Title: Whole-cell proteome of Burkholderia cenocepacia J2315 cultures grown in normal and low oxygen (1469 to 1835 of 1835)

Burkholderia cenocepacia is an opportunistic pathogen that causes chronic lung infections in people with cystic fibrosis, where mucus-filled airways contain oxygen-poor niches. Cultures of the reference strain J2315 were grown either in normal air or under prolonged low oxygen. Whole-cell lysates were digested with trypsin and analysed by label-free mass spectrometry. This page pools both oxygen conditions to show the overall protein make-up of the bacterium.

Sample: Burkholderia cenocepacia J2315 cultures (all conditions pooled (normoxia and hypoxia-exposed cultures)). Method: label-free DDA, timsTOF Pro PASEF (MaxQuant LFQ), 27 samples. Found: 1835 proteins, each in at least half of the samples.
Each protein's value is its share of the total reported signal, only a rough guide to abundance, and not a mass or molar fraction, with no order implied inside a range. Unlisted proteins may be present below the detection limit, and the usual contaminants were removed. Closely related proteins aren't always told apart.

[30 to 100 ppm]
• acoB – Acetoin:2,6-dichlorophenolindophenol oxidoreductase beta subunit [B4EAZ6]
• acpD – FMN dependent NADH:quinone oxidoreductase [B4E6W4]
• BCAL0011 – AnsC family regulatory protein [B4E568]
• BCAL0026 – Chromosome partitioning protein ParA [B4E583]
• BCAL0119 – BadF/BadG/BcrA/BcrD ATPase family protein [B4EDJ3]
• BCAL0148 – Putative amidase [B4EE73]
• BCAL0285 – ABC transporter ATP-binding protein [B4E608]
• BCAL0337 – Putative type VI secretion system protein TssL [B4E6Q9]
• BCAL0346 – Putative type VI secretion system protein TssG [B4E6R8]
• BCAL0361 – Putative methyltransferase [B4E6T3]
• BCAL0362 – Methyltranfer_dom domain-containing protein [B4E6T4]
• BCAL0379 – Putative hydrolase [B4E6V2]
• BCAL0455 – Putative hydrolase [B4E7G3]
• BCAL0481 – Cell shape-determining protein MreC [B4E7X3]
• BCAL0494 – TetR family regulatory protein [B4E7Y6]
• BCAL0508 – Putative lipid A biosynthesis acyltransferase [B4E7Z9]
• BCAL0531 – Putative membrane protein [B4E8H4]
• BCAL0537 – Endonuclease/exonuclease/phosphatase family protein [B4E8I0]
• BCAL0688 – Transcriptional regulator [B4E9N8]
• BCAL0699 – Mce related protein [B4E9P9]
• BCAL0702 – Putative ferredoxin [B4E9Q2]
• BCAL0791 – Glycosyl transferase family protein [B4EAQ4]
• BCAL0863 – Cysteine peptidase, family C56 [B4EBB4]
• BCAL0887 – Enoyl-CoA hydratase/isomerase family protein [B4EBD8]
• BCAL0939 – CENP-V/GFA domain-containing protein [B4EBW9]
• BCAL1039 – ABC transporter ATP-binding membrane protein [B4ECK1]
• BCAL1041 – Putative membrane protein [B4ECK3]
• BCAL1250 – Putative glutathione S-transferase [B4EEI7]
• BCAL1258 – Putative exported transglycosylase protein [B4EEJ5]
• BCAL1353 – Putative membrane protein [B4E674]
• BCAL1386 – Putative hydrolase [B4E6A6]
• BCAL1415 – Putative lipid metabolism-related protein [B4E6Y1]
• BCAL1470 – Putative thioesterase [B4E7H5]
• BCAL1502 – Aminotransferase [B4E7K6]
• BCAL1520 – Putative lipoprotein [B4E7M4]
• BCAL1722 – Putative exported chitinase [B4E9C1]
• BCAL1795 – Putative ATP-ase [B4E9X6]
• BCAL1800 – DUF3022 domain-containing protein [B4E9Y1]
• BCAL1864 – Purine nucleoside phosphorylase [B4EAG3]
• BCAL1867 – Putative ATP-dependent DNA helicase-related protein [B4EAG6]
• BCAL1896 – Putative transferase [B4EAY1]
• BCAL1932 – Putative undecaprenyl-phosphate 4-deoxy-4-formamido-l-arabinose transferase [B4EB18]
• BCAL1999 – MarR family regulatory protein [B4EBM6]
• BCAL2028 – LysR family regulatory protein [B4EC35]
• BCAL2067 – Glutamine cyclotransferase [B4EC74]
• BCAL2102 – ArsC family protein [B4ECP2]
• BCAL2132 – Extracellular solute-binding protein [B4ED54]
• BCAL2191 – Putative membrane protein [B4EDB3]
• BCAL2210 – Histidine kinase [B4EDT9]
• BCAL2230 – Putative ATP-dependent helicase [B4EDV9]
• BCAL2243 – Histidine utilization protein HutD [B4EDX2]
• BCAL2294 – LysR family regulatory protein [B4EEN3]
• BCAL2295 – Putative chromosome condensation protein [B4EEN4]
• BCAL2297 – Hemin uptake protein HemP [B4EEN6]
• BCAL2305 – Putative potassium channel subunit [B4EEP4]
• BCAL2320 – Putative aminotransferase [B4EEQ8]
• BCAL2406 – Putative glycosyltransferase [B4E6D2]
• BCAL2434 – Glyoxalase/bleomycin resistance protein/dioxygenase superfamily protein [B4E6G0]
• BCAL2464 – Short chain dehydrogenase [B4E730]
• BCAL2703 – DUF2278 family protein [B4E8X6]
• BCAL2706 – ABC transporter ATP-binding protein [B4E8Y0]
• BCAL2738 – Putative exported protein [B4E911]
• BCAL2766 – DUF3579 domain-containing protein [B4E9G5]
• BCAL2777 – N-acetylmuramoyl-L-alanine amidase [B4E9H6]
• BCAL2781 – ThiF family protein [B4E9I0]
• BCAL3034 – DNA translocase FtsK [B4EBR8]
• BCAL3036 – Smr domain-containing protein [B4EBS0]
• BCAL3199 – Putative thioesterase [B4EDB6]
• BCAL3214 – Carboxymuconolactone decarboxylase family protein [B4EDD3]
• BCAL3273 – Putative heat shock protein [B4EDZ5]
• BCAL3360 – LysR family regulatory protein [B4EEU8]
• BCAL3371 – DNA polymerase III subunit delta [B4EEV9]
• BCAL3414 – Putative exoribonuclease II [B4E5U4]
• BCAM0142 – Putative acyl-CoA dehydrogenase family protein [B4EH42]
• BCAM0192 – DUF3050 domain-containing protein [B4EHM4]
• BCAM0194 – Aminobenzoate oxygenase [B4EHM6]
• BCAM0212 – TPR_REGION domain-containing protein [B4EHP4]
• BCAM0218 – Histidine kinase [B4EHQ0]
• BCAM0275a – Lipoprotein [B4EI86]
• BCAM0310 – Vitamin B12-dependent ribonucleotide reductase [B4EIQ1]
• BCAM0506 – LuxR/PAS superfamily regulatory protein [B4EK08]
• BCAM0729 – Argininosuccinate synthase [B4EM31]
• BCAM0853 – Transposase [B4EMQ5]
• BCAM0966 – GntR family regulatory protein [B4EFB1]
• BCAM1098 – NUDIX hydrolase [B4EG79]
• BCAM1286 – Putative betaine/carnitine/choline family transporter [B4EHS6]
• BCAM1294 – ABC transporter, permease protein [B4EHT4]
• BCAM1359 – Putative efflux pump/antiporter [B4EID5]
• BCAM1364 – Putative NAD dependent epimerase/dehydratase [B4EIE0]
• BCAM1406 – LacI family regulatory protein [B4EII2]
• BCAM1423 – Putative AMP-binding enzyme [B4EIX8]
• BCAM1462 – Putative short chain dehydrogenase [B4EJ16]
• BCAM1465 – Putative exported protein [B4EJ19]
• BCAM1522 – Putative dioxygenase [B4EJL2]
• BCAM1534 – KfrA_N domain-containing protein [B4EJM4]
• BCAM1751 – Putative isochorismatase [B4ELC9]
• BCAM2068 – Terpene synthase [B4EFD6]
• BCAM2204 – LexA regulated protein [B4EGD6]
• BCAM2213 – Vanillate O-demethylase oxidoreductase VanB [B4EGE5]
• BCAM2308 – Putative leucyl aminopeptidase [B4EHF7]
• BCAM2474 – Rubredoxin [B4EIP0]
• BCAM2509 – D-ribose pyranase [B4EJ62]
• BCAM2534 – Two-component regulatory system, Fis/response regulator protein [B4EJ87]
• BCAM2589 – IclR family regulatory protein [B4EJT8]
• BCAM2646 – Putative membrane protein [B4EKD1]
• BCAM2648 – NAD dependent epimerase/dehydratase family protein [B4EKD3]
• BCAM2656 – Putative Hsp90 family protein [B4EKE1]
• BCAM2669 – LysR family regulatory protein [B4EKF4]
• BCAM2680 – Putative membrane protein [B4EKU9]
• BCAS0006 – Lactamase_B domain-containing protein [B4EQD4]
• BCAS0051 – Putative glycerol utilisation-related protein [B4EPG8]
• BCAS0084 – TetR family regulatory protein [B4EPK1]
• BCAS0091 – Putative pirin family protein [B4EPK8]
• BCAS0240 – Periplasmic solute-binding protein [B4EQ07]
• BCAS0334 – Two-component regulatory system, response regulator protein [B4EQA0]
• BCAS0407 – Helicase [B4ENF6]
• BCAS0410 – Methyltransf_21 domain-containing protein [B4ENF8]
• BCAS0744 – ATPase [B4EPD2]
• BCAS0749 – Putative lipoprotein [B4EPD7]
• cbiD – Cobalt-precorrin-5B C(1)-methyltransferase [B4E9C7]
• cheB – Protein-glutamate methylesterase/protein-glutamine glutaminase [B4EE59]
• cutC – PF03932 family protein CutC [B4E977]
• cysA – Sulfate ABC transporter ATP-binding protein [B4E8S8]
• cysB – HTH-type transcriptional regulator CysB [B4E8V9]
• dalK – Xylulose kinase [B4E9J8]
• dctD – C4-dicarboxylate transport transcriptional regulatory protein [B4EA50]
• edd – Phosphogluconate dehydratase [B4EEV5]
• estC – Putative esterase [B4EM13]
• fdhE – Protein FdhE homolog [B4EFM8]
• fmt – Methionyl-tRNA formyltransferase [B4E7V8]
• folE2 – GTP cyclohydrolase FolE2 [B4EN30]
• glnD – Bifunctional uridylyltransferase/uridylyl-removing enzyme [B4ECN3]
• glpK – Glycerol kinase [B4EBV5]
• gpsA – Glycerol-3-phosphate dehydrogenase [NAD(P)+] [B4EA68]
• gspD – Type II secretion system protein D [B4E7A1]
• hemH – Ferrochelatase [B4EDZ6]
• hemN – Coproporphyrinogen-III oxidase [B4ECB5]
• ispD – 2-C-methyl-D-erythritol 4-phosphate cytidylyltransferase [B4EC23]
• kup – Probable potassium transport system protein kup [B4EAH0]
• metXS – Homoserine O-succinyltransferase [B4E7Y5]
• mgsA – Methylglyoxal synthase [B4E5R3]
• moaA1 – GTP 3,8-cyclase [B4EAJ7]
• mog – Molybdopterin biosynthesis protein [B4EAM6]
• msdA – Methylmalonic acid semialdehyde dehydrogenase [B4E705]
• murB – UDP-N-acetylenolpyruvoylglucosamine reductase [B4E9G7]
• nadA – Quinolinate synthase [B4E8Z1]
• nadE – Glutamine-dependent NAD(+) synthetase [B4E8B1]
• nrdR – Transcriptional repressor NrdR [B4ECY8]
• panD – Aspartate 1-decarboxylase [B4E8E6]
• pcaG – Protocatechuate 3,4-dioxygenase alpha chain [B4EHT9]
• pdxY – Pyridoxal kinase PdxY [B4ECK9]
• plcN – Phospholipase C [B4ECK8]
• prfA – Peptide chain release factor 1 [B4E6U6]
• recC – RecBCD enzyme subunit RecC [B4ED32]
• relA – GTP pyrophosphokinase [B4E7I5]
• rlmJ – Ribosomal RNA large subunit methyltransferase J [B4EEP5]
• rnhA – Ribonuclease H [B4EEJ2]
• rplU – Large ribosomal subunit protein bL21 [B4E5X2]
• rpoN – RNA polymerase sigma-54 factor [B4EAS4]
• rsmB – Ribosomal RNA small subunit methyltransferase B [B4E7W1]
• tag – DNA-3-methyladenine glycosylase I [B4EDJ2]
• thiL – Thiamine-monophosphate kinase [B4E5S6]
• truB – tRNA pseudouridine synthase B [B4E7L3]
• ubiJ – Ubiquinone biosynthesis accessory factor UbiJ [B4EBC6]
• uppS – Isoprenyl transferase [B4ECM7]
• xseA – Exodeoxyribonuclease 7 large subunit [B4E9F7]
• yajC – Sec translocon accessory complex subunit YajC [B4EE26]

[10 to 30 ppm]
• acoA – Acetoin:2,6-dichlorophenolindophenol oxidoreductase alpha subunit [B4EAZ7]
• add – Adenine deaminase [B4EB89]
• ampD – N-acetylmuramyl-L-alanine amidase [B4E5W0]
• astE – Succinylglutamate desuccinylase [B4ED00]
• atpB – ATP synthase subunit a [B4E587]
• BCAL0017 – Putative branched-chain amino acid ABC transporter periplasmic protein [B4E574]
• BCAL0076 – Putative lipoprotein [B4EF29]
• BCAL0164 – Putative cytochrome c-551 [B4EE89]
• BCAL0206 – Putative pyruvate ferredoxin/flavodoxin oxidoreductase [B4E591]
• BCAL0291 – Sodium:amino acid symporter family protein [B4E614]
• BCAL0307 – ABC transporter ATP-binding protein [B4E630]
• BCAL0358 – Aminopeptidase [B4E6T0]
• BCAL0395 – Putative adenylate cyclase [B4E7A6]
• BCAL0436 – Glyoxalase/bleomycin resistance protein/dioxygenase superfamily protein [B4E7E4]
• BCAL0490 – Peptidase, family M48 [B4E7Y2]
• BCAL0532 – XdhC family protein [B4E8H5]
• BCAL0541 – Putative FAD dependent oxidoreductase [B4E8I4]
• BCAL0560 – Subfamily M24B unassigned peptidase [B4E8K3]
• BCAL0627 – Putative hydrolase [B4E950]
• BCAL0673 – Metallo-beta-lactamase superfamily protein [B4E9M3]
• BCAL0714 – Glutathione hydrolase proenzyme [B4E9R4]
• BCAL0786 – Putative membrane protein [B4EAP9]
• BCAL0853 – Oxidoreductase [B4EBA4]
• BCAL0860 – Putative protease [B4EBB1]
• BCAL0879 – Putative membrane protein [B4EBD0]
• BCAL0905 – TPR_REGION domain-containing protein [B4EBF6]
• BCAL0937 – Putative galactonate dehydratase protein [B4EBW7]
• BCAL0976 – RmuC family protein [B4EAK2]
• BCAL0986 – Serine peptidase, family S49 [B4EAJ2]
• BCAL1086 – Putative lipoprotein [B4ED22]
• BCAL1112 – Putative phosphodiesterase [B4ED48]
• BCAL1211 – Flavin_Reduct domain-containing protein [B4EEE8]
• BCAL1229 – Putative lipoprotein [B4EEG6]
• BCAL1249 – Putative PHB depolymerase [B4EEI6]
• BCAL1276 – Phosphate regulon sensor protein PhoR [B4E5G3]
• BCAL1357 – Putative exported protein [B4E678]
• BCAL1445 – Histidine kinase [B4E711]
• BCAL1453 – Putative fusaric acid resistance transport protein [B4E719]
• BCAL1456 – Putative fusaric acid resistance outer membrane efflux protein [B4E722]
• BCAL1501 – LysR family regulatory protein [B4E7K5]
• BCAL1518 – AFG1-like ATPase [B4E7M2]
• BCAL1519 – Putative transposase [B4E7M3]
• BCAL1522 – Putative exported heme utilisation related protein [B4E7M5]
• BCAL1635 – Putative cyclic-di-GMP signaling protein [B4E8Q7]
• BCAL1758 – Putative membrane protein [B4E9T9]
• BCAL1802 – LacI family regulatory protein [B4E9Y3]
• BCAL1811 – Putative efflux system transport protein [B4EAA9]
• BCAL1854 – Putative exported protein [B4EAF3]
• BCAL1928 – Xcc1710-like domain-containing protein [B4EB14]
• BCAL2012 – Histidine kinase [B4EC19]
• BCAL2070 – Polyketide_cyc domain-containing protein [B4EC77]
• BCAL2076 – Putative RNA methylase protein [B4EC83]
• BCAL2114 – Type-4 uracil-DNA glycosylase [B4ECQ4]
• BCAL2117 – Putative ATP-dependent RNA helicase [B4ECQ8]
• BCAL2158 – FAD dependent oxidoreductase [B4ED81]
• BCAL2171 – YrdC-like domain-containing protein [B4ED93]
• BCAL2221 – Putative prolyl oligopeptidase [B4EDV0]
• BCAL2239 – Putative gamma-glutamyl-gamma-aminobutyrate hydrolase [B4EDW8]
• BCAL2270 – Tellurium resistance protein [B4EEK9]
• BCAL2291 – TonB family protein [B4EEN0]
• BCAL2293 – Putative biopolymer transport protein [B4EEN2]
• BCAL2314 – LuxR superfamily regulatory protein [B4EEQ2]
• BCAL2350 – Putative amino acid transporter exported protein [B4E5M8]
• BCAL2351 – Putative lipoprotein [B4E5M9]
• BCAL2352 – Carbonic anhydrase [B4E5N0]
• BCAL2371 – DUF924 domain-containing protein [B4E5P9]
• BCAL2374 – Permease protein [B4E5Q2]
• BCAL2402 – Putative LPS biosynthesis-related protein [B4E6C8]
• BCAL2417 – Putative DNA translocase [B4E6E3]
• BCAL2633 – Putative DNA-binding protein [B4E8C7]
• BCAL2647 – Putative membrane protein [B4E8E1]
• BCAL2650 – Putative chromosome condensation and segregation protein [B4E8E4]
• BCAL2699 – NAD dependent epimerase/dehydratase family protein [B4E8X2]
• BCAL2719 – Putative transmembrane fatty acid desaturase [B4E8Z2]
• BCAL2771 – Cys-tRNA(Pro)/Cys-tRNA(Cys) deacylase [B4E9H0]
• BCAL2808 – Putative periplasmic ABC transporter substrate-binding component [B4E9Z2]
• BCAL2960 – Putative phosphatase [B4EB50]
• BCAL2981 – TPR_REGION domain-containing protein [B4EB80]
• BCAL3004 – Chorismate mutase [B4EBN8]
• BCAL3149 – Putative exported protein [B4ECU0]
• BCAL3168 – Putative isomerase [B4ECV9]
• BCAL3189 – CENP-V/GFA domain-containing protein [B4ECY0]
• BCAL3215 – Cysteine peptidase, family C44 [B4EDD4]
• BCAL3271 – Thioredoxin [B4EDZ3]
• BCAL3330 – Putative glutamate synthase [B4EE51]
• BCAL3479 – Putative transmembrane regulator [B4E6K9]
• BCAL3510 – LysR family regulatory protein [B4E6P0]
• BCAL3512 – MarR family regulatory protein [B4E6P3]
• BCAM0026 – Putative siderophore-interacting protein [B4EG12]
• BCAM0045 – Putative lipoprotein [B4EG31]
• BCAM0140 – Putative short-chain dehydrogenase [B4EH40]
• BCAM0150 – Putative lipoprotein [B4EH50]
• BCAM0157 – Putative exported protein [B4EH57]
• BCAM0165 – Phosphatase [B4EH65]
• BCAM0271 – DUF1778 domain-containing protein [B4EI81]
• BCAM0348 – Putative methyltransferase [B4EIT8]
• BCAM0721 – O-acetylhomoserine (Thiol)-lyase [B4EM23]
• BCAM0722 – Putative O-methyltransferase [B4EM24]
• BCAM0723 – Putative exported protein [B4EM25]
• BCAM0748 – Putative diguanylate cyclase [B4EM50]
• BCAM0871 – Putative transcriptional regulator [B4EMZ0]
• BCAM0883 – Putative ion transporter [B4EN01]
• BCAM0935 – TetR family regulatory protein [B4EF80]
• BCAM0967 – Succinate dehydrogenase cytochrome b556 subunit [B4EFB2]
• BCAM0974 – Glyoxalase/bleomycin resistance protein/dioxygenase superfamily protein [B4EFB9]
• BCAM0979 – Putative glutathione-S-transferase [B4EFC4]
• BCAM1014 – Putative 3-demethylubiquinone-9 3-methyltransferase [B4EFM2]
• BCAM1016 – Putative ribonuclease [B4EFM4]
• BCAM1214 – Putative beta-hydroxylase [B4EH94]
• BCAM1248 – Putative oxygenase [B4EHC8]
• BCAM1487 – Putative ABC transporter, substrate-binding protein [B4EJH8]
• BCAM1725 – Putative voltage-gated clc-type chloride channel [B4ELA3]
• BCAM1745 – Magnesium-transporting ATPase, P-type 1 [B4ELC3]
• BCAM1840 – Putative acetyltransferase [B4EMA2]
• BCAM1871 – Hydroxymethylglutaryl-CoA reductase [B4EMD3]
• BCAM1927 – Putative exported protein [B4EMR0]
• BCAM2141 – ABC transporter ATP-binding membrane protein [B4EFT8]
• BCAM2410 – Putative glycine betaine/L-proline ABC transporter ATP-binding protein [B4EI29]
• BCAM2471 – TetR family regulatory protein [B4EIN7]
• BCAM2514 – Putative fatty aldehyde dehydrogenase [B4EJ67]
• BCAM2565 – Putative methyltransferase [B4EJR4]
• BCAM2598 – Putative short-chain dehydrogenase [B4EJU7]
• BCAM2649 – HTH-type transcriptional regulator [B4EKD4]
• BCAM2652 – TetR family regulatory protein [B4EKD7]
• BCAM2691 – Alpha-methylacyl-CoA racemase [B4EKW0]
• BCAM2772 – Putative class II aldolase [B4ELH0]
• BCAM2778 – Putative exported cyclase [B4ELH6]
• BCAM2832 – Putative flavin containing amine oxidase [B4EM10]
• BCAS0005 – AraC family regulatory protein [B4EQD3]
• BCAS0128 – ABC transporter ATP-binding protein [B4EPP5]
• BCAS0139 – GntR family regulatory protein [B4EPQ6]
• BCAS0153 – DUF4034 domain-containing protein [B4EPR9]
• BCAS0239 – Putative excinuclease ABC subunit A family protein [B4EQ06]
• BCAS0242 – PBPb domain-containing protein [B4EQ09]
• BCAS0282 – Inhibitor_I29 domain-containing protein [B4EQ48]
• BCAS0371 – Ureidoglycolase [B4ENC1]
• BCAS0751 – Putative gamma-glutamyltransferase [B4EPD9]
• BceJ2315_15790 – UPF0303 protein BceJ2315_15790 [B4E8N8]
• BceJ2315_30860 – Putative pre-16S rRNA nuclease [B4ECT2]
• BceJ2315_40370 – Putative hydro-lyase BceJ2315_40370 [B4EKM1]
• cobA – Uroporphyrinogen-III C-methyltransferase [B4E9A6]
• cobI – Precorrin-2 C(20)-methyltransferase [B4E9C3]
• codA – Cytosine deaminase [B4EJ11]
• cstA – Carbon starvation protein A [B4ELE5]
• ctaB – Protoheme IX farnesyltransferase [B4EA84]
• dan – D-aminoacylase [B4EBB7]
• dbpA – ATP-independent RNA helicase [B4EH73]
• deoC – Deoxyribose-phosphate aldolase [B4ENZ2]
• ecfE – Zinc metalloprotease [B4ECM4]
• erpA – Putative iron-sulfur cluster insertion protein ErpA [B4EET4]
• fdnG – Formate dehydrogenase, major subunit [B4EFM5]
• gca – GDP-mannose 4,6-dehydratase [B4EFL2]
• glpD – Glycerol-3-phosphate dehydrogenase [B4EBV6]
• gudD – Glucarate dehydratase [B4ECK5]
• hpaR – Putative homoprotocatechuate degradative operon repressor [B4EIE1]
• kdpD – Histidine kinase [B4E5Q8]
• lexA – LexA repressor [B4E8S4]
• mltG – Endolytic murein transglycosylase [B4EBJ3]
• moaC – Cyclic pyranopterin monophosphate synthase [B4EBZ2]
• mraY – Phospho-N-acetylmuramoyl-pentapeptide-transferase [B4E6J5]
• msrQ – Protein-methionine-sulfoxide reductase heme-binding subunit MsrQ [B4E5Z4]
• pepX – Xaa-Pro dipeptidyl-peptidase [B4EHZ5]
• priB – Primosomal replication protein N [B4EBH2]
• purN – Phosphoribosylglycinamide formyltransferase [B4E8Z5]
• recD – RecBCD enzyme subunit RecD [B4ED34]
• rep – ATP-dependent DNA helicase Rep [B4EF32]
• rppH – RNA pyrophosphohydrolase [B4E5W7]
• rsgA – Small ribosomal subunit biogenesis GTPase RsgA [B4EAM9]
• smpB – SsrA-binding protein [B4EC78]
• tadA – tRNA-specific adenosine deaminase [B4EC52]
• tkrA – 2-ketogluconate reductase [B4E9Y4]
• trmB – tRNA (guanine-N(7)-)-methyltransferase [B4ECB1]
• ugpQ – Glycerophosphoryl diester phosphodiesterase [B4E609]
• ycgR – Flagellar brake protein YcgR [B4E8L7]
• ydiU – Protein nucleotidyltransferase YdiU [B4EBK8]

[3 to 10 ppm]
• acoC – Dihydrolipoyllysine-residue acetyltransferase component of acetoin cleaving system [B4EAZ5]
• apaH – Bis(5-nucleosyl)-tetraphosphatase, symmetrical [B4ECS7]
• BCAL0851 – Putative iron-sulphur cluster containing protein [B4EBA2]
• BCAL1980 – Putative acyl-CoA synthetase [B4EBK7]
• BCAL2814 – ABC transporter ATP-binding protein [B4E9Z8]
• BCAM0258 – Repressor protein [B4EI69]
• BCAM0578 – Putative hydantoinase/oxoprolinase family protein [B4EKM3]
• BCAM0881 – Putative alpha amylase-family protein [B4EMZ9]
• BCAM1291 – L-asparaginase [B4EHT1]
• BCAM1453 – LysR family regulatory protein [B4EJ08]
• BCAM1472 – Putative glycosyltransferase [B4EJ25]
• BCAM2000 – DapB_C domain-containing protein [B4EN44]
• BCAM2080 – Putative bifunctional NMN adenylyltransferase/NUDIX hydrolase [B4EFE8]
• BCAM2157 – Putative acetyltransferase [B4EFV4]
• BCAM2771 – Putative dihydrodipicolinate synthetase [B4ELG9]
• BCAS0109 – Succinylglutamate desuccinylase/aspartoacylase family protein [B4EPM6]
• mrdA – Peptidoglycan D,D-transpeptidase MrdA [B4E7X1]
• murA – UDP-N-acetylglucosamine 1-carboxyvinyltransferase [B4E633]
• phhA – Phenylalanine-4-hydroxylase [B4E567]
• ppk – Polyphosphate kinase [B4E5G4]
• recG – ATP-dependent DNA helicase RecG [B4EE23]

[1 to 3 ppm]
• adh – 2,3-butanediol dehydrogenase [B4EL82]
• BCAL0489 – AraC family regulatory protein [B4E7Y1]
• BCAL0852 – LUD_dom domain-containing protein [B4EBA3]
• BCAM2089 – Putative exported protein [B4EFF7]